## Rhob, Rho-related GTP-binding protein RhoB, Rattus norvegicus [P62747]

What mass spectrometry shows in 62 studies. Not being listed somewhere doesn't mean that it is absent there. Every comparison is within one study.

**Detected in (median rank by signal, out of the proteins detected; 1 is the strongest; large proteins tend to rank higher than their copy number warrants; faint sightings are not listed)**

• cerebral cortex; rank 220 of 3900 (1 study)
• bone marrow mesenchymal stromal cells; rank 420 of 7300 (1 study)
• medial prefrontal cortex; rank 390 of 4500 (1 study)
• spinal cord; rank 510 of 5500 (4 studies, 170 to 540)
• nucleus accumbens; rank 590 of 5900 (2 studies, 490 to 680)
• medial amygdala; rank 540 of 4500 (1 study)
• brain; rank 500 of 3200 (9 studies, middle half 300 to 620)
• hippocampus; rank 620 of 4200 (10 studies, middle half 520 to 950)
• frontal cortex; rank 780 of 5800 (2 studies, 460 to 1100)
• trigeminal ganglion; rank 730 of 4800 (1 study)
• neocortex; rank 620 of 3300 (1 study)
• cortical neurons; rank 840 of 3300 (2 studies, 280 to 1400)
• glomerulus; rank 1200 of 6200 (1 study)
• spinal dorsal horn; rank 750 of 1700 (1 study)
• lateral septum; rank 1200 of 3800 (1 study)
• INS-1E cells; rank 2000 of 10000 (1 study)
• NR8383 cells; rank 1800 of 6000 (1 study)
• lung; rank 1800 of 5100 (3 studies, 1500 to 3000)
• kidney tubules; rank 1900 of 5900 (1 study)
• oligodendrocyte precursor cells; rank 1700 of 3400 (1 study)
• kidney; rank 2200 of 5400 (2 studies, 1900 to 2500)
• PC12 cells; rank 2000 of 3600 (1 study)
• neurointermediate lobe of pituitary; rank 3000 of 7400 (2 studies, 2700 to 3300)
• INS-1 cells; rank 2800 of 5000 (1 study)
• astrocytes; rank 2500 of 3700 (1 study)
• primitive heart tube; rank 3600 of 7100 (1 study)
• heart; rank 2900 of 4400 (4 studies, 2700 to 3500)
• heart primordium; rank 4000 of 7200 (1 study)
• cardiomyocytes; rank 3700 of 5500 (1 study)
• cultured neuronal cells; rank 4200 of 6300 (1 study)

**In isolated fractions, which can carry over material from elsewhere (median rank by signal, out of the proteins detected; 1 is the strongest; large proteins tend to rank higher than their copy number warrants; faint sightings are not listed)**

• brain, synaptic vesicles; rank 160 of 2300 (2 studies)
• hippocampus, synaptosomes; rank 310 of 2100 (1 study)
• L6 myoblasts, membranes; rank 690 of 6200 (1 study)
• frontal cortex, synaptosomes; rank 780 of 6700 (1 study)
• striatum, membranes; rank 580 of 2400 (1 study)
• cultured neurons, membranes; rank 580 of 2300 (1 study)
• liver, microsomes; rank 1200 of 5400 (1 study)
• hippocampus, synaptoneurosomes; rank 1000 of 3800 (1 study)
• INS-1E cells, membranes; rank 1800 of 9300 (1 study)
• INS-1E cells, nucleus; rank 2400 of 9300 (1 study)

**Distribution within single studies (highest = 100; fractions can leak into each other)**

• brain 100, lung 6, kidney 4, skeletal muscle 3, down to liver 1
• tumor cell spheroids 100, angiotumoroids 38, microvascular fragment spheroids 35
• fractions of INS-1E cells: whole 100, membranes 99, nucleus 77, cytoplasm 32

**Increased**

• membrane-enriched fraction of rat L6 myoblast cell line differentiated into myotubes; 1 day of differentiation vs undifferentiated myoblasts: 1.4x (n=3)
• membrane-enriched fraction of rat L6 myoblast cell line differentiated into myotubes; 3 days of differentiation vs undifferentiated myoblasts: 1.4x (n=3)
• membrane-enriched fraction of rat L6 myoblast cell line differentiated into myotubes; 7-day myotubes vs undifferentiated myoblasts: 1.4x (n=3)

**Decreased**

• angiotumoroids of primary rat breast tumor cells co-cultured with adipose-derived microvascular fragments in low-attachment culture vs spheroids of primary rat breast tumor cells grown in low-attachment culture; angiotumoroid (tumor cells plus microvascular fragments) vs tumor cell spheroid: 2.6x (n=4)
• hearts of young Sprague-Dawley rats, males and females pooled; doxorubicin vs saline: 1.5x (n=6)

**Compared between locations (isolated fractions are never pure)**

• Rattus norvegicus brain; synaptic vesicle fraction vs synaptosome fraction: 2.9x higher (n=3)
• Rattus norvegicus; brain vs liver: quantified only in brain (n=3)
• Rattus norvegicus INS-1E cells; cytoplasm vs total lysate: 4x lower (n=3)
• Rattus norvegicus; liver vs brain: 100x lower (n=8, technical repeats)